**Mucin-like protein, putative (DUF1216) (At3g28830), Arabidopsis thaliana**

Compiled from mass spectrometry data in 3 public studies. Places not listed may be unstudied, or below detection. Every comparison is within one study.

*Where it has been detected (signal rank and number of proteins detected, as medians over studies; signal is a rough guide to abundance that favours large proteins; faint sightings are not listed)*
  mature pollen	#1800 of 3700 (1 study)
  seed	#2800 of 7800 (1 study)

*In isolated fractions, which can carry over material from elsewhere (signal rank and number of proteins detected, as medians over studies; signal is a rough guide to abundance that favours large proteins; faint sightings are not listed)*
  pollen, mitochondria	#6 of 880 (1 study)